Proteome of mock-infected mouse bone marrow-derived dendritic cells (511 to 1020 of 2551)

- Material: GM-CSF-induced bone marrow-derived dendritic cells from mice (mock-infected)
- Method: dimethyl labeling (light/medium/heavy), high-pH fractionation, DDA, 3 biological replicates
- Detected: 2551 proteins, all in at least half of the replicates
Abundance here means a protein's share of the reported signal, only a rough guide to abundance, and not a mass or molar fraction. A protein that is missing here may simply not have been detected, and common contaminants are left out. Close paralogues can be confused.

511. Ptbp3  0.029%
512. Alox5ap  0.029%
513. Fabp4  0.029%
514. Gng12  0.029%
515. Ddx3x/D1Pas1  0.029%
516. Ncf1  0.029%
517. Tpp1  0.029%
518. Psma6  0.028%
519. Ppp2r1a  0.028%
520. Colgalt1  0.028%
521. Myo1g  0.028%
522. Erlin2  0.028%
523. Erp44  0.028%
524. Cyba  0.028%
525. Rpn2  0.028%
526. Ecpas  0.028%
527. Mogs  0.028%
528. Psmc2  0.028%
529. Anxa7  0.027%
530. Septin2  0.027%
531. Srsf1  0.027%
532. Ap2m1  0.027%
533. Tmed9  0.027%
534. Acot9/Acot10  0.027%
535. Septin9  0.027%
536. Rpl36a  0.027%
537. Gm2a  0.027%
538. Fcer1g  0.027%
539. Tecr  0.026%
540. St13  0.026%
541. Ggh  0.026%
542. Nucb2  0.026%
543. Ncf2  0.026%
544. Rps21  0.026%
545. Rhog  0.026%
546. Cmpk1  0.026%
547. Npc1  0.026%
548. Cd68  0.026%
549. Atp6v1g1  0.026%
550. Hmgn2  0.026%
551. Chchd3  0.026%
552. Man2b2  0.026%
553. Hint1  0.025%
554. Stip1  0.025%
555. Naca  0.025%
556. Acsl4  0.025%
557. Ap2a2  0.025%
558. Pld1  0.025%
559. Tomm40  0.025%
560. Plrg1  0.025%
561. Erap1  0.025%
562. Fcgr2  0.025%
563. Sqor  0.025%
564. Arhgdib  0.025%
565. Stat1  0.025%
566. Plbd1  0.024%
567. Slc25a11  0.024%
568. Mtpn  0.024%
569. Arcn1  0.024%
570. Grpel1  0.024%
571. Atp5mf  0.024%
572. Dock2  0.024%
573. Serbp1  0.024%
574. Rars1  0.024%
575. Tbxas1  0.024%
576. Psmd13  0.024%
577. Psma4  0.023%
578. H2-K1  0.023%
579. Syncrip  0.023%
580. Eprs1  0.023%
581. Rab18  0.023%
582. Stx7  0.023%
583. Psmb3  0.023%
584. Dhx9  0.023%
585. Fdps  0.023%
586. Evl  0.023%
587. Nme1  0.023%
588. Crat  0.022%
589. Abhd12  0.022%
590. Ddx39b  0.022%
591. Tmod3  0.022%
592. Slc25a12  0.022%
593. Kctd12  0.022%
594. Sfxn1  0.022%
595. Tardbp  0.022%
596. H1-1  0.022%
597. Sec11a  0.022%
598. Dnajb11  0.022%
599. Uqcrq  0.022%
600. Tubb2a/Tubb2b  0.022%
601. Txndc5  0.021%
602. Sh3bgrl  0.021%
603. Cox7a2  0.021%
604. Hadh  0.021%
605. Manba  0.021%
606. Dbi  0.021%
607. Myo1e  0.021%
608. Cnpy2  0.021%
609. Hdgf  0.021%
610. Syk  0.021%
611. Uqcrfs1  0.021%
612. Hk2  0.021%
613. Anxa11  0.021%
614. Rps24  0.021%
615. Sri  0.021%
616. Psmb6  0.021%
617. Bin2  0.021%
618. Glb1  0.02%
619. Nap1l1  0.02%
620. Pycr2  0.02%
621. Chmp4b  0.02%
622. Cd44  0.02%
623. Ak3  0.02%
624. Gba1  0.02%
625. Arhgap45  0.02%
626. Atp2b1  0.02%
627. Hp1bp3  0.02%
628. Rnf213  0.02%
629. Psmd2  0.019%
630. Rps28  0.019%
631. Park7  0.019%
632. Hnrnpm  0.019%
633. Prkar1a  0.019%
634. Hpcal1/Hpca  0.019%
635. Vasp  0.019%
636. Rps10  0.019%
637. Npepps  0.019%
638. Sf3b3  0.019%
639. Coro7  0.019%
640. Smc1a  0.019%
641. Mrpl12  0.019%
642. Ahcy  0.019%
643. Hnrnpa1  0.019%
644. Hnrnph1  0.019%
645. Sting1  0.019%
646. Letm1  0.019%
647. Tmed5  0.019%
648. Atp1a3/Atp1a2  0.019%
649. Ndufs3  0.019%
650. Hk3  0.018%
651. P2rx4  0.018%
652. Ndufa4  0.018%
653. H2-Aa  0.018%
654. Arg1  0.018%
655. Ugp2  0.018%
656. Tmx3  0.018%
657. Psmd11  0.018%
658. Aldh3b1  0.018%
659. Vamp8  0.018%
660. Trap1  0.018%
661. Ranbp1  0.018%
662. Cyfip1  0.018%
663. Bzw1  0.018%
664. Cpne3  0.018%
665. Mapk3  0.018%
666. Stmn1  0.017%
667. Kif5b  0.017%
668. Ptgr1  0.017%
669. M6pr  0.017%
670. Snx1  0.017%
671. Snx6  0.017%
672. Eif3c  0.017%
673. Acad10  0.017%
674. Gbp2  0.017%
675. Sumo2/Sumo3  0.017%
676. Cyrib  0.017%
677. Crip1  0.017%
678. Pcca  0.017%
679. Rab10  0.017%
680. Mpeg1  0.017%
681. Nherf1  0.017%
682. Rpl37  0.017%
683. Atp5mj  0.017%
684. Vcl  0.017%
685. Plbd2  0.017%
686. Psmc3  0.017%
687. Eif2s3x  0.017%
688. Prcp  0.017%
689. Sacm1l  0.017%
690. Lyn  0.017%
691. Rps15  0.017%
692. Nans  0.017%
693. Acadsb  0.017%
694. Cyb5b  0.017%
695. Pebp1  0.017%
696. Tra2b  0.016%
697. Ndufa10  0.016%
698. Eif3b  0.016%
699. Rac2  0.016%
700. Bdh1  0.016%
701. Abr  0.016%
702. Napa  0.016%
703. Rplp1  0.016%
704. Gars1  0.016%
705. Tpr  0.016%
706. Plek  0.016%
707. Eif2s1  0.016%
708. Lonp1  0.016%
709. Dstn  0.016%
710. Gmfg  0.016%
711. Capza1  0.016%
712. Rps26  0.016%
713. Ostf1  0.016%
714. Dnajc8  0.016%
715. Fkbp1a  0.016%
716. Rnpep  0.016%
717. Acod1  0.016%
718. Tap1  0.016%
719. Psmb4  0.016%
720. Stxbp2  0.016%
721. Hcls1  0.016%
722. Pla2g15  0.016%
723. Sts  0.015%
724. Eftud2  0.015%
725. Gna13  0.015%
726. Mydgf  0.015%
727. Ftl1  0.015%
728. Ifit1  0.015%
729. Tmem43  0.015%
730. Hnrnpul2  0.015%
731. S100a13  0.015%
732. Pitrm1  0.015%
733. Pdcd6  0.015%
734. Eef1b  0.015%
735. Psmb2  0.015%
736. Ap1g1  0.015%
737. Pcna  0.015%
738. Elavl1  0.015%
739. Gatd3  0.015%
740. Aldh3a2  0.015%
741. Copb1  0.015%
742. Fbl  0.015%
743. Anp32a/Anp32c  0.015%
744. N4bp1  0.015%
745. Zmpste24  0.015%
746. Raly  0.015%
747. Ube2n  0.015%
748. Capn2  0.014%
749. Mgst1  0.014%
750. Ppp1ca  0.014%
751. Agps  0.014%
752. Usp5  0.014%
753. Farsb  0.014%
754. Stoml2  0.014%
755. Pacsin2  0.014%
756. Mtarc2  0.014%
757. Uso1  0.014%
758. Gstp1/Gstp2  0.014%
759. Atp6v1f  0.014%
760. Rps27a/Uba52/Ubb/…  0.014%
761. Rtn4  0.014%
762. Acadvl  0.014%
763. Sun2  0.014%
764. Eif3e  0.014%
765. Card11  0.014%
766. Timm13  0.014%
767. Psmd3  0.014%
768. Elmo2  0.014%
769. Pak2  0.014%
770. Cand1  0.014%
771. Trpv2  0.014%
772. Sars1  0.014%
773. Mlec  0.014%
774. Fau  0.014%
775. Eea1  0.014%
776. Rsu1  0.014%
777. Shtn1  0.014%
778. Eif3h  0.014%
779. Sf3b1  0.013%
780. Atp5mk  0.013%
781. Iqgap2  0.013%
782. Lactb  0.013%
783. Cd36  0.013%
784. Cpt1a  0.013%
785. Vps29  0.013%
786. Rps6ka3  0.013%
787. Eif4a3  0.013%
788. Uqcrb  0.013%
789. Atox1  0.013%
790. Eif2s2  0.013%
791. Vapb  0.013%
792. Arl6ip1  0.013%
793. Rtn3  0.013%
794. Psmb1  0.013%
795. Picalm  0.013%
796. Psmd1  0.013%
797. Ppp2ca  0.013%
798. Bak1  0.013%
799. Septin11  0.013%
800. Calu  0.013%
801. Kif1a/Kif1b  0.013%
802. Asph  0.013%
803. Fth1  0.013%
804. Eif3l  0.013%
805. Acp5  0.013%
806. Ssb  0.013%
807. Pcyox1  0.013%
808. Manf  0.013%
809. Erh  0.013%
810. Ptgs1  0.013%
811. Lnpep  0.013%
812. Ndufa7  0.013%
813. Srsf6  0.013%
814. Eif4b  0.013%
815. Hars1  0.013%
816. Ckb  0.013%
817. Apoe  0.013%
818. Camk2d  0.013%
819. Ube2l3  0.013%
820. Rtcb  0.013%
821. Spcs3  0.013%
822. Eif3i  0.012%
823. Decr1  0.012%
824. Fkbp2  0.012%
825. Vps26a  0.012%
826. Ethe1  0.012%
827. Ap3b1  0.012%
828. Prpf8  0.012%
829. Cyc1  0.012%
830. Ndufa2  0.012%
831. Vav1  0.012%
832. Smg1  0.012%
833. Rbbp7  0.012%
834. Tmed4  0.012%
835. Prkaca  0.012%
836. Pccb  0.012%
837. Nomo1  0.012%
838. Aars1  0.012%
839. Mthfd1l  0.012%
840. Sub1  0.012%
841. Ssr3  0.012%
842. Lmnb2  0.012%
843. Ech1  0.012%
844. Glipr2  0.012%
845. Rps27l  0.012%
846. Eif3d  0.012%
847. Rab35  0.012%
848. Hnrnpa0  0.012%
849. Mapk1  0.012%
850. Dctn1  0.012%
851. Ccl6  0.012%
852. Tomm70  0.012%
853. Casp8  0.012%
854. Ap2a1  0.012%
855. Grb2  0.012%
856. Pepd  0.012%
857. Comt  0.012%
858. Pon2  0.012%
859. Dpp3  0.012%
860. Lman2  0.012%
861. Qdpr  0.012%
862. Ndufv1  0.012%
863. Smarcc2  0.012%
864. Ptges3  0.012%
865. Mtdh  0.012%
866. Mybbp1a  0.012%
867. Pyhin1  0.011%
868. Impa1  0.011%
869. Msr1  0.011%
870. Gnpda1  0.011%
871. Caprin1  0.011%
872. Dbnl  0.011%
873. Asl  0.011%
874. Osbpl8  0.011%
875. Hsd17b10  0.011%
876. Atl3  0.011%
877. Actr1a  0.011%
878. Ralb  0.011%
879. Cybc1  0.011%
880. Zyx  0.011%
881. Paics  0.011%
882. Matr3  0.011%
883. Tap2  0.011%
884. Mgll  0.011%
885. Aimp1  0.011%
886. Rpl38  0.011%
887. Txndc12  0.011%
888. Rdx  0.011%
889. Csk  0.011%
890. Ipo5  0.011%
891. Tmed2  0.011%
892. Maoa  0.011%
893. Psmc6  0.011%
894. Dars1  0.011%
895. Mical1  0.011%
896. Gaa  0.011%
897. Rbmxl1/Rbmx  0.011%
898. Prpf40a  0.011%
899. Ilk  0.011%
900. Snrnp200  0.011%
901. Lgals9  0.011%
902. Scamp3  0.01%
903. Scamp1  0.01%
904. Rangap1  0.01%
905. Hibadh  0.01%
906. Arhgap1  0.01%
907. Ndufa9  0.01%
908. Ddx17  0.01%
909. Eif4g1  0.01%
910. Actbl2  0.01%
911. Clic4  0.01%
912. Acsl5  0.01%
913. Dusp3  0.01%
914. Ptgr3  0.01%
915. Plcg2  0.01%
916. Timm44  0.01%
917. Snrnp70  0.01%
918. Srsf3  0.01%
919. Prkcb  0.01%
920. Mars1  0.01%
921. Adh5  0.01%
922. Tbca  0.01%
923. Hm13  0.0099%
924. Rap2b  0.0099%
925. Ap1b1  0.0098%
926. Dab2  0.0098%
927. Sec61b  0.0098%
928. Pck2  0.0097%
929. Mat2a  0.0097%
930. Cyb5r1  0.0096%
931. Stt3b  0.0096%
932. Tpp2  0.0096%
933. Gsdmd  0.0096%
934. Ero1a  0.0095%
935. Capn1  0.0095%
936. Txnrd1  0.0095%
937. Khdrbs1  0.0095%
938. Me2  0.0094%
939. Mthfd1  0.0093%
940. Glod4  0.0093%
941. Clec6a  0.0093%
942. Pgm1  0.0093%
943. Irgm1  0.0093%
944. Mapre1  0.0092%
945. Vars1  0.0092%
946. Sugt1  0.0092%
947. Ifi204  0.0092%
948. Pfkl  0.0092%
949. Capns1  0.0091%
950. Iars2  0.0091%
951. Galns  0.0091%
952. Flii  0.0091%
953. Nckap1l  0.009%
954. Map4  0.0089%
955. Myo5a  0.0089%
956. Cstb  0.0089%
957. Pc  0.0089%
958. Eif2a  0.0089%
959. Ndufs7  0.0089%
960. Upf1  0.0089%
961. Ifi30  0.0089%
962. Nars1  0.0089%
963. Srsf7  0.0088%
964. Myo1c  0.0088%
965. Cdc37  0.0087%
966. Dhx15  0.0087%
967. Gyg1  0.0087%
968. Nup93  0.0087%
969. Tmem109  0.0087%
970. Tor1aip1  0.0086%
971. Ruvbl2  0.0086%
972. Nudt9  0.0086%
973. Qars1  0.0086%
974. Pnkp  0.0086%
975. Etfdh  0.0086%
976. Plod3  0.0086%
977. Nipsnap3b  0.0085%
978. Stx12  0.0085%
979. Set  0.0085%
980. Nop2  0.0085%
981. Glg1  0.0085%
982. Pcbp2/Pcbp3  0.0084%
983. Snx12  0.0084%
984. Inpp5d  0.0083%
985. Ptrh2  0.0083%
986. Farsa  0.0083%
987. Ca4  0.0083%
988. Svil  0.0082%
989. Ybx1  0.0082%
990. Atp5mg  0.0082%
991. Tmx1  0.0082%
992. Rdh11  0.0082%
993. Sar1b  0.0081%
994. Eci2/Eci3  0.0081%
995. Lgmn  0.008%
996. Slc25a13  0.008%
997. Nfs1  0.008%
998. Ndufs6  0.0079%
999. Rab11fip1  0.0079%
1000. Hdac1  0.0079%
1001. Eif5  0.0079%
1002. Psmc5  0.0079%
1003. Snrpg  0.0079%
1004. Arhgef1  0.0079%
1005. Dnajc3  0.0079%
1006. Aldh18a1  0.0079%
1007. Mtch2  0.0078%
1008. Ndufb5  0.0078%
1009. Arhgap25  0.0078%
1010. Ndufs5  0.0078%
1011. Cpne1  0.0078%
1012. Acot7  0.0078%
1013. U2surp  0.0078%
1014. Fmnl1  0.0078%
1015. Clpp  0.0077%
1016. Lpcat3  0.0077%
1017. Plekho2  0.0076%
1018. Psmd6  0.0076%
1019. Emc8  0.0076%
1020. Gsr  0.0076%